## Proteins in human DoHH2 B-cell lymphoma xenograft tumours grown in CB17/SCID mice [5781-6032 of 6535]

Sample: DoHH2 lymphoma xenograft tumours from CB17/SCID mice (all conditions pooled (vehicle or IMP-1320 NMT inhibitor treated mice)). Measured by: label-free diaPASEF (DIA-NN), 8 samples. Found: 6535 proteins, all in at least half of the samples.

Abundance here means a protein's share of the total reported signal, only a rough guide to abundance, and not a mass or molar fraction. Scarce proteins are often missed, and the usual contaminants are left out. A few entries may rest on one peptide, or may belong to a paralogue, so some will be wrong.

  TGS1 (Trimethylguanosine synthase)	4.6 ppm
  CSPG4 (Chondroitin sulfate proteoglycan 4)	4.6 ppm, detected in 7 of 8
  MFSD1 (Lysosomal dipeptide transporter MFSD1)	4.6 ppm, detected in 7 of 8
  ZNF407 (Zinc finger protein 407)	4.6 ppm
  CCDC86 (Coiled-coil domain-containing protein 86)	4.6 ppm
  PPAN (Suppressor of SWI4 1 homolog)	4.6 ppm
  DENND4B (DENN domain-containing protein 4B)	4.6 ppm, detected in 7 of 8
  GALNT1 (Polypeptide N-acetylgalactosaminyltransferase 1)	4.6 ppm
  ABHD16A (Phosphatidylserine lipase ABHD16A)	4.6 ppm, detected in 7 of 8
  ADAM17 (Disintegrin and metalloproteinase domain-containing protein 17)	4.6 ppm
  RC3H1 (Roquin-1)	4.6 ppm
  MANBA (Beta-mannosidase)	4.6 ppm, detected in 7 of 8
  VAMP4 (Vesicle-associated membrane protein 4)	4.6 ppm
  TBC1D22B (TBC1 domain family member 22B)	4.6 ppm
  PIM1/PIM3 (Serine/threonine-protein kinase pim-1)	4.6 ppm
  SIMC1 (SUMO-interacting motif-containing protein 1)	4.6 ppm, detected in 7 of 8
  PHRF1 (PHD and RING finger domain-containing protein 1)	4.6 ppm
  FOXP4 (Forkhead box protein P4)	4.6 ppm, detected in 7 of 8
  HLA-DQB1 (HLA class II histocompatibility antigen, DQ beta 1 chain)	4.5 ppm
  ZNF296 (Zinc finger protein 296)	4.5 ppm
  DCAF5 (DDB1- and CUL4-associated factor 5)	4.5 ppm
  POC1A (POC1 centriolar protein homolog A)	4.5 ppm, detected in 7 of 8
  AUTS2 (Autism susceptibility gene 2 protein)	4.5 ppm, detected in 7 of 8
  PARP4 (Protein mono-ADP-ribosyltransferase PARP4)	4.5 ppm
  YIPF5 (Protein YIPF5)	4.5 ppm
  COL4A1 (Collagen alpha-1(IV) chain)	4.5 ppm
  RASAL1 (RasGAP-activating-like protein 1)	4.5 ppm
  GPRIN1 (G protein-regulated inducer of neurite outgrowth 1)	4.5 ppm
  RETREG3 (Reticulophagy regulator 3)	4.5 ppm
  USP34 (Ubiquitin carboxyl-terminal hydrolase 34)	4.5 ppm
  FGD4 (FYVE, RhoGEF and PH domain-containing protein 4)	4.5 ppm
  TRAPPC2/TRAPPC2B (Trafficking protein particle complex subunit 2)	4.5 ppm
  BCL2L11 (Bcl-2-like protein 11)	4.5 ppm, detected in 5 of 8
  ING1 (Inhibitor of growth protein 1)	4.5 ppm, detected in 7 of 8
  HROB (Homologous recombination OB-fold protein)	4.5 ppm
  FYN (Tyrosine-protein kinase Fyn)	4.5 ppm
  CCNY (Cyclin-Y)	4.5 ppm
  CDC37L1 (Hsp90 co-chaperone Cdc37-like 1)	4.5 ppm
  MBD1 (Methyl-CpG-binding domain protein 1)	4.5 ppm, detected in 4 of 8
  DHX57 (Putative ATP-dependent RNA helicase DHX57)	4.5 ppm
  CNOT11 (CCR4-NOT transcription complex subunit 11)	4.5 ppm, detected in 7 of 8
  SYPL2 (Synaptophysin-like protein 2)	4.4 ppm, detected in 5 of 8
  SERINC1 (Serine incorporator 1)	4.4 ppm, detected in 6 of 8
  GDPGP1 (GDP-D-glucose phosphorylase 1)	4.4 ppm
  ZNF516 (Zinc finger protein 516)	4.4 ppm, detected in 7 of 8
  INPP5K (Inositol polyphosphate 5-phosphatase K)	4.4 ppm
  IBTK (Inhibitor of Bruton tyrosine kinase)	4.4 ppm, detected in 7 of 8
  TNFRSF13C (Tumor necrosis factor receptor superfamily member 13C)	4.4 ppm
  RTN2 (Reticulon-2)	4.4 ppm, detected in 6 of 8
  OLFML3 (Olfactomedin-like protein 3)	4.4 ppm
  CAMSAP2 (Calmodulin-regulated spectrin-associated protein 2)	4.4 ppm
  KIF14 (Kinesin-like protein KIF14)	4.4 ppm, detected in 7 of 8
  FAM117B (Protein FAM117B)	4.4 ppm
  HLA-DMB (HLA class II histocompatibility antigen, DM beta chain)	4.4 ppm, detected in 7 of 8
  BLOC1S3 (Biogenesis of lysosome-related organelles complex 1 subunit 3)	4.4 ppm
  TAF11 (Transcription initiation factor TFIID subunit 11)	4.4 ppm
  DCAF6 (DDB1- and CUL4-associated factor 6)	4.4 ppm
  HYKK (Hydroxylysine kinase)	4.4 ppm, detected in 6 of 8
  WWP2 (NEDD4-like E3 ubiquitin-protein ligase WWP2)	4.4 ppm
  CARMIL1 (F-actin-uncapping protein LRRC16A)	4.4 ppm
  UBN1 (Ubinuclein-1)	4.4 ppm
  LYZ (Lysozyme C)	4.4 ppm
  TUBGCP6 (Gamma-tubulin complex component 6)	4.4 ppm
  TAMM41 (Phosphatidate cytidylyltransferase, mitochondrial)	4.4 ppm
  GTPBP8 (GTP-binding protein 8)	4.4 ppm, detected in 7 of 8
  RCAN3/RCAN1 (Calcipressin-3)	4.3 ppm
  PI4KA (Phosphatidylinositol 4-kinase alpha)	4.3 ppm
  CD180 (CD180 antigen)	4.3 ppm
  TP53BP2 (Apoptosis-stimulating of p53 protein 2)	4.3 ppm, detected in 7 of 8
  SIAE (Sialate O-acetylesterase)	4.3 ppm
  TMED3 (Transmembrane emp24 domain-containing protein 3)	4.3 ppm
  TRIP10 (Cdc42-interacting protein 4)	4.3 ppm, detected in 6 of 8
  MAGT1 (Dolichyl-diphosphooligosaccharide--protein glycosyltransferase subunit MAGT1)	4.3 ppm
  IQGAP3 (Ras GTPase-activating-like protein IQGAP3)	4.3 ppm, detected in 5 of 8
  MFN2 (Mitofusin-2)	4.3 ppm, detected in 7 of 8
  GATAD1 (GATA zinc finger domain-containing protein 1)	4.3 ppm
  C16orf87 (UPF0547 protein C16orf87)	4.3 ppm, detected in 7 of 8
  HLA-DOB (HLA class II histocompatibility antigen, DO beta chain)	4.3 ppm, detected in 4 of 8
  FBXW2 (F-box/WD repeat-containing protein 2)	4.3 ppm
  CTNNB1 (Catenin beta-1)	4.3 ppm
  TRMT10A (tRNA methyltransferase 10 homolog A)	4.2 ppm
  TOM1L2 (TOM1-like protein 2)	4.2 ppm
  NKIRAS2 (NF-kappa-B inhibitor-interacting Ras-like protein 2)	4.2 ppm
  CYBC1 (Cytochrome b-245 chaperone 1)	4.2 ppm, detected in 5 of 8
  ULK3 (Serine/threonine-protein kinase ULK3)	4.2 ppm
  LYSMD1 (LysM and putative peptidoglycan-binding domain-containing protein 1)	4.2 ppm
  MTOR (Serine/threonine-protein kinase mTOR)	4.2 ppm
  GTPBP2 (GTP-binding protein 2)	4.2 ppm
  ABL1 (Tyrosine-protein kinase ABL1)	4.2 ppm
  CSNK1G3 (Casein kinase I isoform gamma-3)	4.2 ppm
  POGLUT3 (Protein O-glucosyltransferase 3)	4.2 ppm, detected in 7 of 8
  PSTPIP1 (Proline-serine-threonine phosphatase-interacting protein 1)	4.2 ppm
  SLMAP (Sarcolemmal membrane-associated protein)	4.2 ppm
  MAST2 (Microtubule-associated serine/threonine-protein kinase 2)	4.2 ppm
  MON2 (Protein MON2 homolog)	4.2 ppm
  YDJC (Carbohydrate deacetylase)	4.2 ppm
  ALDH1A3 (Retinaldehyde dehydrogenase 3)	4.2 ppm
  SLC25A40 (Mitochondrial glutathione transporter SLC25A40)	4.2 ppm
  MSH4 (MutS protein homolog 4)	4.2 ppm, detected in 7 of 8
  NAT9 (Alpha/beta-tubulin-N-acetyltransferase 9)	4.1 ppm
  UBOX5 (RING finger protein 37)	4.1 ppm
  SEL1L (Protein sel-1 homolog 1)	4.1 ppm
  ADAP2/ADAP1 (Arf-GAP with dual PH domain-containing protein 2)	4.1 ppm
  LGALS3BP (Galectin-3-binding protein)	4.1 ppm
  FNIP1 (Folliculin-interacting protein 1)	4.1 ppm, detected in 6 of 8
  PAFAH2 (Platelet-activating factor acetylhydrolase 2, cytoplasmic)	4.1 ppm
  ALG10/ALG10B (Dol-P-Glc:Glc(2)Man(9)GlcNAc(2)-PP-Dol alpha-1,2-glucosyltransferase)	4.1 ppm, detected in 7 of 8
  NIBAN1 (Protein Niban 1)	4.1 ppm
  STK39 (STE20/SPS1-related proline-alanine-rich protein kinase)	4.1 ppm
  UBE2J2 (Ubiquitin-conjugating enzyme E2 J2)	4.1 ppm, detected in 6 of 8
  BLTP3B (Bridge-like lipid transfer protein family member 3B)	4.1 ppm
  NEU1 (Sialidase-1)	4.1 ppm, detected in 6 of 8
  ANKRD39 (Ankyrin repeat domain-containing protein 39)	4.1 ppm, detected in 7 of 8
  TBL1Y (F-box-like/WD repeat-containing protein TBL1Y)	4.1 ppm
  TAPT1 (Transmembrane anterior posterior transformation protein 1 homolog)	4.1 ppm
  EAF2 (ELL-associated factor 2)	4.1 ppm, detected in 7 of 8
  EPC1 (Enhancer of polycomb homolog 1)	4.1 ppm
  HLA-DOA (HLA class II histocompatibility antigen, DO alpha chain)	4.1 ppm, detected in 7 of 8
  ERCC8 (DNA excision repair protein ERCC-8)	4.1 ppm, detected in 4 of 8
  WDR45 (WD repeat domain phosphoinositide-interacting protein 4)	4.1 ppm
  MAST3 (Microtubule-associated serine/threonine-protein kinase 3)	4 ppm
  CPB2 (Carboxypeptidase B2)	4 ppm, detected in 7 of 8
  ATP8A1 (Phospholipid-transporting ATPase IA)	4 ppm
  BACH1 (Transcription regulator protein BACH1)	4 ppm
  ICOSLG (ICOS ligand)	4 ppm
  MCL1 (Induced myeloid leukemia cell differentiation protein Mcl-1)	4 ppm
  ACP5 (Tartrate-resistant acid phosphatase type 5)	4 ppm, detected in 7 of 8
  NDUFA1 (NADH dehydrogenase [ubiquinone] 1 alpha subcomplex subunit 1)	4 ppm, detected in 6 of 8
  TYW1/TYW1B (S-adenosyl-L-methionine-dependent tRNA 4-demethylwyosine synthase TYW1)	4 ppm
  CHFR (E3 ubiquitin-protein ligase CHFR)	4 ppm
  SDHAF2 (Succinate dehydrogenase assembly factor 2, mitochondrial)	4 ppm
  QSER1 (Glutamine and serine-rich protein 1)	4 ppm
  ADPRM (Manganese-dependent ADP-ribose/CDP-alcohol diphosphatase)	3.9 ppm, detected in 5 of 8
  METTL8 (tRNA N(3)-cytidine methyltransferase METTL8, mitochondrial)	3.9 ppm, detected in 5 of 8
  PROSER3 (Proline and serine-rich protein 3)	3.9 ppm
  PNPLA8 (Calcium-independent phospholipase A2-gamma)	3.9 ppm
  SARDH (Sarcosine dehydrogenase, mitochondrial)	3.9 ppm, detected in 7 of 8
  INTS1 (Integrator complex subunit 1)	3.9 ppm
  TMEM11 (Transmembrane protein 11, mitochondrial)	3.9 ppm
  RAB11FIP5 (Rab11 family-interacting protein 5)	3.9 ppm
  LZTR1 (Leucine-zipper-like transcriptional regulator 1)	3.9 ppm
  NFXL1 (NF-X1-type zinc finger protein NFXL1)	3.9 ppm, detected in 7 of 8
  SNAPC4 (snRNA-activating protein complex subunit 4)	3.9 ppm
  DENND6A (Protein DENND6A)	3.9 ppm
  KCMF1 (E3 ubiquitin-protein ligase KCMF1)	3.9 ppm
  E2F4 (Transcription factor E2F4)	3.9 ppm, detected in 7 of 8
  SIAH1 (E3 ubiquitin-protein ligase SIAH1)	3.9 ppm
  TRMT12 (tRNA wybutosine-synthesizing protein 2 homolog)	3.9 ppm, detected in 7 of 8
  LRRC45 (Leucine-rich repeat-containing protein 45)	3.9 ppm, detected in 6 of 8
  FBXO46 (F-box only protein 46)	3.9 ppm, detected in 7 of 8
  PTDSS1 (Phosphatidylserine synthase 1)	3.8 ppm
  HNRNPLL (Heterogeneous nuclear ribonucleoprotein L-like)	3.8 ppm, detected in 7 of 8
  STYX (Serine/threonine/tyrosine-interacting protein)	3.8 ppm
  DUSP11 (RNA/RNP complex-1-interacting phosphatase)	3.8 ppm
  ALKBH7 (Alpha-ketoglutarate-dependent dioxygenase alkB homolog 7, mitochondrial)	3.8 ppm
  MINDY2 (Ubiquitin carboxyl-terminal hydrolase MINDY-2)	3.8 ppm
  NOL8 (Nucleolar protein 8)	3.8 ppm
  CPNE2 (Copine-2)	3.8 ppm
  DCLRE1C (Protein artemis)	3.8 ppm
  ZFP36L2 (mRNA decay activator protein ZFP36L2)	3.8 ppm
  MMP2 (72 kDa type IV collagenase)	3.8 ppm, detected in 7 of 8
  DNAJC30 (DnaJ homolog subfamily C member 30, mitochondrial)	3.8 ppm
  TMED1 (Transmembrane emp24 domain-containing protein 1)	3.8 ppm
  ZNF687 (Zinc finger protein 687)	3.8 ppm
  HAUS5 (HAUS augmin-like complex subunit 5)	3.8 ppm
  SEC14L2 (SEC14-like protein 2)	3.8 ppm
  INTS2 (Integrator complex subunit 2)	3.8 ppm
  MAML1 (Mastermind-like protein 1)	3.8 ppm
  RBM18 (Probable RNA-binding protein 18)	3.8 ppm
  YIF1B (Protein YIF1B)	3.8 ppm
  BLOC1S4 (Biogenesis of lysosome-related organelles complex 1 subunit 4)	3.8 ppm
  SMYD4 (Protein-lysine N-methyltransferase SMYD4)	3.8 ppm
  PHKG1 (Phosphorylase b kinase gamma catalytic chain, skeletal muscle/heart isoform)	3.8 ppm, detected in 4 of 8
  FUT11 (GDP-fucose protein O-fucosyltransferase 4)	3.8 ppm
  CTDNEP1 (CTD nuclear envelope phosphatase 1)	3.8 ppm
  JAGN1 (Protein jagunal homolog 1)	3.8 ppm
  MED12 (Mediator of RNA polymerase II transcription subunit 12)	3.8 ppm
  DNM3 (Dynamin-3)	3.7 ppm, detected in 7 of 8
  CDAN1 (Codanin-1)	3.7 ppm, detected in 7 of 8
  JOSD1 (Josephin-1)	3.7 ppm, detected in 7 of 8
  MTRF1L (Peptide chain release factor 1-like, mitochondrial)	3.7 ppm
  MLLT11 (Protein AF1q)	3.7 ppm, detected in 5 of 8
  RBMX2 (RNA-binding motif protein, X-linked 2)	3.7 ppm, detected in 6 of 8
  KRT18/KRT19 (Keratin, type I cytoskeletal 18)	3.7 ppm, detected in 4 of 8
  INO80E (INO80 complex subunit E)	3.7 ppm, detected in 7 of 8
  DIAPH2 (Protein diaphanous homolog 2)	3.7 ppm
  PMS2P11 (Putative postmeiotic segregation increased 2-like protein 11)	3.7 ppm, detected in 7 of 8
  UBE2E3 (Ubiquitin-conjugating enzyme E2 E3)	3.7 ppm
  ACSL5 (Long-chain-fatty-acid--CoA ligase 5)	3.7 ppm
  CEP250 (Centrosome-associated protein CEP250)	3.7 ppm
  ELL3 (RNA polymerase II elongation factor ELL3)	3.7 ppm
  MED24 (Mediator of RNA polymerase II transcription subunit 24)	3.7 ppm
  KLF16 (Krueppel-like factor 16)	3.7 ppm, detected in 7 of 8
  CEP44 (Centrosomal protein of 44 kDa)	3.7 ppm
  ALMS1 (Centrosome-associated protein ALMS1)	3.7 ppm, detected in 7 of 8
  LETMD1 (LETM1 domain-containing protein 1)	3.7 ppm
  AKAP17A (A-kinase anchor protein 17A)	3.6 ppm, detected in 7 of 8
  KLHL9 (Kelch-like protein 9)	3.6 ppm
  ITPR3 (Inositol 1,4,5-trisphosphate-gated calcium channel ITPR3)	3.6 ppm
  BOLA1 (BolA-like protein 1)	3.6 ppm, detected in 6 of 8
  DMD (Dystrophin)	3.6 ppm, detected in 5 of 8
  ILVBL (2-hydroxyacyl-CoA lyase 2)	3.6 ppm, detected in 7 of 8
  BOLA3 (BolA-like protein 3)	3.6 ppm, detected in 7 of 8
  JMJD7 (Bifunctional peptidase and (3S)-lysyl hydroxylase JMJD7)	3.6 ppm
  TCL1A (T-cell leukemia/lymphoma protein 1A)	3.6 ppm, detected in 7 of 8
  STK11 (Serine/threonine-protein kinase STK11)	3.6 ppm
  PTPN22 (Tyrosine-protein phosphatase non-receptor type 22)	3.6 ppm, detected in 6 of 8
  ARK2N (Protein ARK2N)	3.6 ppm, detected in 7 of 8
  DHRS1 (Dehydrogenase/reductase SDR family member 1)	3.6 ppm
  PRKCB/PRKCA (Protein kinase C beta type)	3.6 ppm
  AP4B1 (AP-4 complex subunit beta-1)	3.6 ppm
  SASS6 (Spindle assembly abnormal protein 6 homolog)	3.6 ppm
  PIP4P1 (Type 1 phosphatidylinositol 4,5-bisphosphate 4-phosphatase)	3.6 ppm
  CDKN3 (Cyclin-dependent kinase inhibitor 3)	3.6 ppm, detected in 6 of 8
  MED27 (Mediator of RNA polymerase II transcription subunit 27)	3.6 ppm
  NVL (Nuclear valosin-containing protein-like)	3.6 ppm
  CAMSAP1 (Calmodulin-regulated spectrin-associated protein 1)	3.6 ppm
  SSBP4 (Single-stranded DNA-binding protein 4)	3.5 ppm
  QSOX1 (Sulfhydryl oxidase 1)	3.5 ppm
  DENND1A (DENN domain-containing protein 1A)	3.5 ppm, detected in 7 of 8
  DNAJC6 (Auxilin)	3.5 ppm, detected in 6 of 8
  TAF6L (TAF6-like RNA polymerase II p300/CBP-associated factor-associated factor 65 kDa subunit 6L)	3.5 ppm, detected in 7 of 8
  ZFP64 (Zinc finger protein 64)	3.5 ppm, detected in 7 of 8
  GOLIM4 (Golgi integral membrane protein 4)	3.5 ppm
  CLTCL1 (Clathrin heavy chain 2)	3.5 ppm, detected in 5 of 8
  HEMK2 (Methyltransferase HEMK2)	3.5 ppm
  TMEM30A (Cell cycle control protein 50A)	3.5 ppm, detected in 7 of 8
  RNF168 (E3 ubiquitin-protein ligase RNF168)	3.5 ppm, detected in 7 of 8
  SMIM7 (Small integral membrane protein 7)	3.5 ppm, detected in 6 of 8
  KRI1 (Protein KRI1 homolog)	3.5 ppm
  PANK3 (Pantothenate kinase 3)	3.5 ppm
  KIF1B (Kinesin-like protein KIF1B)	3.5 ppm, detected in 7 of 8
  BMS1 (Ribosome biogenesis protein BMS1 homolog)	3.5 ppm
  EPSTI1 (Epithelial-stromal interaction protein 1)	3.5 ppm
  PGAM2 (Phosphoglycerate mutase 2)	3.5 ppm, detected in 6 of 8
  AFF1 (AF4/FMR2 family member 1)	3.5 ppm
  TNFAIP8L2 (Tumor necrosis factor alpha-induced protein 8-like protein 2)	3.5 ppm, detected in 7 of 8
  SUFU (Suppressor of fused homolog)	3.5 ppm
  DMAC1 (Distal membrane-arm assembly complex protein 1)	3.5 ppm
  METTL6 (tRNA N(3)-cytidine methyltransferase METTL6)	3.4 ppm
  CASC3 (Protein CASC3)	3.4 ppm
  POLL (DNA polymerase lambda)	3.4 ppm, detected in 7 of 8
  SGCE (Epsilon-sarcoglycan)	3.4 ppm
  KATNA1 (Katanin p60 ATPase-containing subunit A1)	3.4 ppm
  H4C7 (Histone H4-like protein type G)	3.4 ppm, detected in 6 of 8
  ABL2 (Tyrosine-protein kinase ABL2)	3.4 ppm, detected in 7 of 8
  PTCD1 (Pentatricopeptide repeat-containing protein 1, mitochondrial)	3.4 ppm
  ICAM3 (Intercellular adhesion molecule 3)	3.4 ppm
  TADA1 (Transcriptional adapter 1)	3.4 ppm, detected in 7 of 8
  MSRB3 (Methionine-R-sulfoxide reductase B3)	3.4 ppm
  MAP9 (Microtubule-associated protein 9)	3.4 ppm
  FEZ2 (Fasciculation and elongation protein zeta-2)	3.4 ppm